# PMM – Phosphomannomutase in Oryza sativa [Q7XPW5]

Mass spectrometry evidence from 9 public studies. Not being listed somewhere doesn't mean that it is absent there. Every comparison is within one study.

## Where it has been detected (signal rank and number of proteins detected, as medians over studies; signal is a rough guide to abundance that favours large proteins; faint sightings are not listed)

leaf | no. 1200 of 6800 (6 studies, 540 to 1600)
cultured cells | no. 640 of 1900 (1 study)
shoot (Oryza sativa with Rhizoctonia solani) | no. 1000 of 4300 (1 study)
shoot | no. 1100 of 4300 (1 study)
seed | no. 1300 of 6000 (1 study)
seedling | no. 1300 of 4200 (1 study)
leaf (Oryza sativa with Magnaporthe oryzae) | no. 990 of 2300 (1 study)